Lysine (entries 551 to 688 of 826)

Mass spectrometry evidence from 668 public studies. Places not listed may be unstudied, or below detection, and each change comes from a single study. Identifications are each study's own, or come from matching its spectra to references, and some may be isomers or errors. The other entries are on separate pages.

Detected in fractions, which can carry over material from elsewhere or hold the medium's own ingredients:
• Caco-2 cells, culture medium (Homo sapiens) [1 study]
• cardiac fibroblasts, culture medium (Homo sapiens) [1 study]
• BT-474 cells, culture medium (Homo sapiens) [1 study]
• CAR-T cells, culture medium (Homo sapiens) [1 study]
• erythrocyte culture medium, culture medium (Homo sapiens) [1 study]
• erythrocyte culture medium, culture medium (Homo sapiens with Babesia divergens) [1 study]
• lymphoblastoid cell lines, culture medium (Homo sapiens) [1 study]
• neural progenitor cells, culture medium (Homo sapiens) [1 study]
• cultured cells, culture medium (Limosilactobacillus reuteri) [1 study]
• cultured cells, culture medium (Muribaculum intestinale) [1 study]
• skeletal muscle, mitochondria (Mus musculus) [1 study]
• C2C12 myotubes, culture medium (Mus musculus) [1 study]
• heart interstitial fluid, interstitial fluid (Mus musculus) [1 study]
• kidney interstitial fluid, interstitial fluid (Mus musculus) [1 study]
• liver interstitial fluid, interstitial fluid (Mus musculus) [1 study]
• lung interstitial fluid, interstitial fluid (Mus musculus) [1 study]
• mesenchymal stem cells, cytosol (Mus musculus) [1 study]
• mesenchymal stem cells, mitochondria (Mus musculus) [1 study]
• cultured cells, culture medium (Streptococcus mutans) [1 study]
• HEC-1-A cells, culture medium (Streptococcus pyogenes with Homo sapiens) [1 study]
• cultured cells, culture medium (Turicimonas muris) [1 study]
• cultured cells, culture medium (Veillonella parvula) [1 study]
• feces, extracellular vesicles (microbial community with Homo sapiens) [1 study]
• surface seawater, particulate matter (microbial community) [1 study]
• reactor water, culture medium (microbial community) [1 study]

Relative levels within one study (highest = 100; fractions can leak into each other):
• Canis lupus familiaris: duodenum 100, ileum 39, rectum 9, colon 4
• Mus musculus: heart 100, liver 81, kidney 51, lung 49

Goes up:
• MDI differentiation day 2 vs undifferentiated — mouse 3T3-L1 cells — 1.8x (n=3)
• glucose deprivation (24 h) vs untreated — human BIN-67 ovarian cancer cells — 2.6x (n=4)
• glutamine deprivation (24 h) vs untreated — human BIN-67 ovarian cancer cells — 4.9x (n=4)
• stage 1 breast cancer vs healthy controls — blood plasma of women with breast cancer vs blood plasma of women — 1.6x (n=19)
• stage 3 breast cancer vs healthy controls — blood plasma of women with breast cancer vs blood plasma of women — 1.6x (n=47)
• high-fat diet vs normal chow — blood plasma of adult male C57BL/6J mice — 1.9x (n=6)
• 8% hypoxia for 2 days vs normoxia — serum of mice — 3.1x (n=8)
• acute 5% CCl4 (single dose) vs olive oil control — serum of adult mice — 2x (n=6)
• 24 h fasted vs fed, both saline-treated — serum of adult male mice — 2.7x (n=4)
• LPS + IFN-gamma (18 h) vs untreated, in wild-type cells — bone marrow-derived macrophages from mice — 2.6x (n=4)
• LPS (24 h) vs untreated, in Nos2 knockout — mouse bone marrow-derived macrophages — 1.8x (n=5)
• LPS (100 ng/mL, 24 h) vs PBS, in Ripk3 knockout macrophages — bone marrow-derived macrophages from Ripk3 knockout mice, differentiated in culture with M-CSF — 1.5x (n=3)
• adipogenic vs control medium, both with normal glucose at 21 days — culture medium from human bone marrow mesenchymal stromal cells — 2.4x (n=4)
• bleomycin (1 week) vs saline — bronchoalveolar lavage fluid of adult male C57BL/6 mice — 1.9x (n=6)
• bleomycin (2 weeks) vs saline — bronchoalveolar lavage fluid of adult male C57BL/6 mice — 1.7x (n=6)
• 10 mM dimethylmalonate vs untreated — human BT-474 breast cancer cells — 2.1x (n=3)
• 20 mM dimethylmalonate vs untreated — human BT-474 breast cancer cells — 8.5x (n=3)
• 0.05 µM rotenone vs untreated (24 h) — human BT-474 breast cancer cells — 2.7x (n=3)
• 0.1 µM rotenone vs untreated (24 h) — human BT-474 breast cancer cells — 3.1x (n=3)
• 1 µM rotenone vs untreated (24 h) — human BT-474 breast cancer cells — 4.2x (n=3)
• 2 µM rotenone vs untreated (24 h) — human BT-474 breast cancer cells — 4.5x (n=3); this study has 3 more such comparisons
• 5 µM Fasnall vs vehicle — human BT-474 breast cancer cells — 3x (n=3)
• 10 µM Fasnall vs vehicle — human BT-474 breast cancer cells — 4.5x (n=3)
• 20 µM Fasnall vs vehicle — human BT-474 breast cancer cells — 5.6x (n=3)
• 40 µM Fasnall vs vehicle — human BT-474 breast cancer cells — 7.7x (n=3)
• 1 uM Fasnall vs untreated — human BT-474 breast cancer cells (intracellular metabolites) — 1.7x (n=3)
• 5 uM Fasnall vs untreated — human BT-474 breast cancer cells (intracellular metabolites) — 2.6x (n=3)
• 40 uM Fasnall vs untreated — human BT-474 breast cancer cells (intracellular metabolites) — 6.1x (n=3)
• Pgd knockout vs Pgd flox/flox control — activated splenic CD8+ T cells from mice, cultured 24 h with anti-CD3, anti-CD28 and IL-2 — 1.6x (n=3)
• 30 h after C. difficile challenge vs before challenge — cecal content of cefoperazone-treated adult C57BL/6 mice — 1.7x (n=7)
• DSS colitis (1.5% DSS for 5 days) vs control — cecal contents of C57BL/6 mice — 7.9x (n=5)
• conventional microbiota vs germ-free — cecal contents of adult male Swiss Webster mice — 2.1x (n=3)
• 14SM colonization vs germ-free, both on fiber-free diet — cecal contents of BALB/c mice colonized with a 14-member synthetic human gut microbiota vs cecal contents of germ-free BALB/c mice — 1.6x (n=4)
• embryonic (E14.5) CSF vs adult female CSF, both fresh — fresh cerebrospinal fluid of CD-1 mice vs fresh cerebrospinal fluid of adult CD-1 mice — 1.9x (n=4)
• embryonic (E14.5) CSF vs adult male CSF, both fresh — fresh cerebrospinal fluid of CD-1 mice vs fresh cerebrospinal fluid of adult CD-1 mice — 2.5x (n=4)
• embryonic (E14.5) CSF vs adult female CSF, both frozen — frozen cerebrospinal fluid of CD-1 mice vs frozen cerebrospinal fluid of adult CD-1 mice — 3.6x (n=4)
• embryonic (E14.5) CSF vs adult male CSF, both frozen — frozen cerebrospinal fluid of CD-1 mice vs frozen cerebrospinal fluid of adult CD-1 mice — 2.8x (n=4)
• LPM virulence-inducing medium (20 h) vs LB rich medium — Salmonella Typhimurium ATCC 14028 cells grown in Luria-Bertani medium — 2x (n=3)
• LPM 20 h vs LPM 4 h — Salmonella Typhimurium ATCC 14028 cells grown in Luria-Bertani medium — 2.5x (n=3)
• pSymB deletion vs wild type — intracellular metabolites of Sinorhizobium meliloti Rm2011 cells grown in M9 minimal medium with sucrose — 1.6x (n=5)
• pSymA and pSymB double deletion vs wild type — intracellular metabolites of Sinorhizobium meliloti Rm2011 cells grown in M9 minimal medium with sucrose — 2.1x (n=5)
• co-culture with S. gordonii and V. parvula vs F. nucleatum alone — Fusobacterium nucleatum subsp. nucleatum ATCC 25586 cells grown in defined medium in a Transwell lower chamber — 1.6x (n=3)
• MOPS rich medium vs MOPS minimal medium, growth stages pooled — Escherichia coli BW25113 cells grown in MOPS rich medium vs Escherichia coli BW25113 cells grown in MOPS minimal medium with glucose — 16x (n=12)
• DSM 2243 culture vs uninoculated medium, both with 10 mM acetate at 50 h — culture supernatant of Eggerthella lenta in defined EDM1 medium — 2x (n=3)
• AB8n2 culture vs uninoculated medium, both with 10 mM acetate at 50 h — culture supernatant of Eggerthella lenta in defined EDM1 medium — 2.5x (n=3)
• Valencia culture vs uninoculated medium, both with 10 mM acetate at 50 h — culture supernatant of Eggerthella lenta in defined EDM1 medium — 2x (n=3)
• 10 mM acetate vs 0 mM acetate in DSM 2243 cultures at 50 h — culture supernatant of Eggerthella lenta in defined EDM1 medium — 1.6x (n=3); this study has 4 more such comparisons
• 2 h methionine removal vs 0 h (methionine-supplemented) — met6 knockout Saccharomyces cerevisiae CEN.PK cells — 1.8x (n=3)
• 4 h methionine removal vs 0 h (methionine-supplemented) — met6 knockout Saccharomyces cerevisiae CEN.PK cells — 5.4x (n=3)
• 15 h methionine removal vs 0 h (methionine-supplemented) — met6 knockout Saccharomyces cerevisiae CEN.PK cells — 7.8x (n=3)
• 4 h after SAM withdrawal vs 0 h — SAM1 SAM2 double-knockout Saccharomyces cerevisiae cells (CEN.PK) — 3.2x (n=3)
• 6 h after SAM withdrawal vs 0 h — SAM1 SAM2 double-knockout Saccharomyces cerevisiae cells (CEN.PK) — 5.9x (n=3)
• 15 h after SAM withdrawal vs 0 h — SAM1 SAM2 double-knockout Saccharomyces cerevisiae cells (CEN.PK) — 7.5x (n=3)
• 48 h vs 6 h of growth in Mega-R medium — anaerobic liquid cultures of Eggerthella lenta (cells and medium) — 1.6x (n=3)
• 400 µM H2O2 (30 min) vs untreated — Salmonella enterica cells grown in MOPS-glucose minimal medium — 6.1x (n=5)
• SHIN1 (48 h) vs vehicle — lineage-depleted erythroid progenitor cells from E14.5 mouse fetal liver, expanded in culture — 1.8x (n=3)
• day 6 vs day -1 in sham-dosed controls — feces of weaned piglets — 200x (n=4)
• exclusive enteral nutrition diet vs omnivore diet — stool of healthy adult volunteers — 3.4x (n=10)
• conventional microbiota vs germ-free — feces of adult male Swiss Webster mice — 2.4x (n=3)
• Citrobacter portucalensis mono-colonization vs germ-free — feces of adult male Swiss Webster mice — 2.1x (n=8)
• 7 Gy irradiation vs not irradiated, both after saline infusion — stool of mice — 2.5x (n=4)
• 8 Gy irradiation vs not irradiated, both after saline infusion — stool of mice — 2.2x (n=4)
• week 2 vs week 1 after diagnosis — stool of people with primary Clostridioides difficile infection — 1.8x (n=46)
• week 4 vs week 1 after diagnosis — stool of people with primary Clostridioides difficile infection — 2.1x (n=36)
• Altered Schaedler flora colonization vs germ-free — feces of adult male C57BL/6 mice — 1.6x (n=6)
• specific pathogen free microbiota vs germ-free — feces of adult male C57BL/6 mice — 4x (n=6)
• high temperature vs control temperature, 7 days — flag leaves of stay-green bread wheat genotype — 4.3x (n=6)
• high temperature vs control temperature, 10 days — flag leaves of stay-green bread wheat genotype — 5x (n=6)
• Lewis lung carcinoma tumor-bearing vs control — gastrocnemius muscle of 4-month-old male C57BL/6J mice — 1.8x (n=4)
• FoxO1,3,4 muscle knockout vs FoxO1,3,4flox/flox, both not immobilized — gastrocnemius muscle of 4-month-old male muscle-specific FoxO1,3,4 triple-knockout mice vs gastrocnemius muscle of 4-month-old male FoxO1,3,4flox/flox mice — 1.8x (n=4)
• TB-peptide after LPS vs LPS alone (3 mg/kg LPS, 18 h) — hearts of young adult (10-week-old) male C57BL/6J mice — 1.6x (n=6)
• 8 weeks of endurance training vs sedentary control — heart of young adult male F344 rats — 1.5x (n=5)
• SLU-PP-915 vs vehicle, both after transverse aortic constriction — heart tissue of mice — 1.6x (n=5)
• Rev-erbα/β cardiomyocyte knockout vs wild type, both on chow diet — heart ventricle of male mice — 2.1x (n=3)
• infigratinib plus afatinib (24 h) vs DMSO — patient-derived ICC21 intrahepatic cholangiocarcinoma cells — 1.5x (n=3)
• CK-2-68 (10x IC50, 2.5 h) vs untreated — MACS-purified trophozoite-stage Plasmodium falciparum-infected red blood cells from culture — 2.6x (n=3)
• RYL-552 (10x IC50, 2.5 h) vs untreated — MACS-purified trophozoite-stage Plasmodium falciparum-infected red blood cells from culture — 1.5x (n=3)
• atovaquone (10x IC50, 2.5 h) vs untreated — MACS-purified trophozoite-stage Plasmodium falciparum 3D7-infected human red blood cells — 1.6x (n=3)
• OSM-S-106 (10x IC50, 2.5 h) vs no drug — purified 3D7 Plasmodium falciparum-infected human red blood cells — 1.8x (n=3)
• 1000 nM methotrexate (24 h) vs vehicle — human K562 cells — 1.8x (n=10)
• 100 nM folic acid vs 2000 nM folic acid — human K562 cells — 1.5x (n=3)
• SHIN1 (1.25 uM, 48 h) vs vehicle, both in 2000 nM folic acid — human K562 cells — 3x (n=3)
• 50 nM vs 2000 nM folic acid for 48 h — human K562 cells — 1.6x (n=3)
• 20 nM vs 2000 nM folic acid for 48 h — human K562 cells — 1.7x (n=3)
• 0 nM vs 2000 nM folic acid for 48 h — human K562 cells — 1.9x (n=3)
• 240 min vs baseline of perfusion, warm ischemia kidneys — perfusate of isolated pig kidneys perfused normothermically with autologous whole blood — 2.3x (n=6)
• 4 h of perfusion vs baseline in control kidneys — red blood cell based perfusate of isolated normothermically perfused pig kidneys — 7.2x (n=3)
• 4 h of perfusion vs baseline in warm ischemia kidneys — red blood cell based perfusate of isolated normothermically perfused pig kidneys — 2.9x (n=3)
• 4 h of perfusion vs baseline in cold ischemia kidneys — red blood cell based perfusate of isolated normothermically perfused pig kidneys — 4.2x (n=4)
• ndufs2-/- vs wild type — whole 7-day-old zebrafish larvae — 14x (n=3)
• red LED (680 nm) vs white fluorescent light, 1 day at 300 µmol/(m2 s) — third leaf of red leaf lettuce (cv. Banchu Red Fire) seedlings grown hydroponically — 1.8x (n=5)
• drought for 14 days vs well-watered, wild type — rosette leaves of 3-week-old Arabidopsis thaliana Col-0 (DR5 line) plants — 2.2x (n=5)
• M-CMV infection (partial green recovery stage) vs uninfected control — leaves of Nicotiana tabacum (White Burley) plants — 3.4x (n=4)
• M-CMV infection (vein clearing stage) vs uninfected control — leaves of Nicotiana tabacum (White Burley) plants — 3.2x (n=4)
• M-CMV infection (white chlorosis stage) vs uninfected control — leaves of Nicotiana tabacum (White Burley) plants — 6.5x (n=4)
• Cochliobolus heterostrophus inoculation vs mock, both at 28°C — leaves of 14-day-old maize plants — 3.3x (n=6)
• 38°C vs 28°C growth, mock-inoculated — leaves of 14-day-old maize plants — 2x (n=5)
• Cochliobolus heterostrophus inoculation vs mock, both after heat stress and return to 28°C — leaves of 14-day-old maize plants — 3.6x (n=4)
• day 1 vs day 7 after birth — liver of C57BL/6 mice — 2.8x (n=3)
• 4T1 breast cancer (14 days) vs sham, in wild type — liver of adult female BALB/c mice — 1.6x (n=5)
• intermittent fasting vs ad libitum feeding, in wild-type mice — liver of adult mice — 1.6x (n=4)
• Fasnall (15 min) vs control — liver of adult female NSG mice — 1.6x (n=3)
• beta-thalassemia (Hbbth3/+) vs wild type — liver macrophages from adult female mice — 2x (n=11)
• hyperoxia (>95% O2) vs room air, saline-treated — lungs of adult female C57BL/6 mice — 3.3x (n=3)
• AICAR (500 nM) vs vehicle, both in 2000 nM folic acid — mouse erythroleukemia (MEL) cells — 5.4x (n=3)
• SHIN1 (1.25 uM) vs vehicle, both in 2000 nM folic acid — mouse erythroleukemia (MEL) cells — 4.1x (n=3)
• 100 nM folic acid for 2 days vs 2,000 nM folic acid — mouse erythroleukemia (MEL) cells in culture — 1.7x (n=4)
• 100 nM folic acid for 6 days vs 2,000 nM folic acid — mouse erythroleukemia (MEL) cells in culture — 3.4x (n=3)
• 100 nM folic acid for 8 days vs 2,000 nM folic acid — mouse erythroleukemia (MEL) cells in culture — 3.8x (n=3)
• dTAG-13 (48 h) vs DMSO (48 h) — human MOLM-13 leukemia cells expressing FKBP12(F36V)-tagged SETD1A — 2.3x (n=3)
• maturity period vs expansion period — mother bulbs of field-grown Corydalis yanhusuo — 8.1x (n=3)